## Vitis vinifera VIT_08s0007g07070 RNA helicase

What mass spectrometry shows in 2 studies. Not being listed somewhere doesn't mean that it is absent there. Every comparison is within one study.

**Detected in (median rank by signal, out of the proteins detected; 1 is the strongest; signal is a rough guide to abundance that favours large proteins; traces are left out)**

- berry mesocarp — rank 950 of 1400 (1 study)
- leaf petiole (Vitis vinifera with Grapevine red blotch virus) — rank 2800 of 4000 (1 study)

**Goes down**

- berry mesocarp of Niagara Rosada grapevine | veraison vs pre-veraison | quantified only in Pre-veraison (n=3)
- berry mesocarp of Niagara Rosada grapevine | post-veraison vs pre-veraison | quantified only in Pre-veraison (n=3)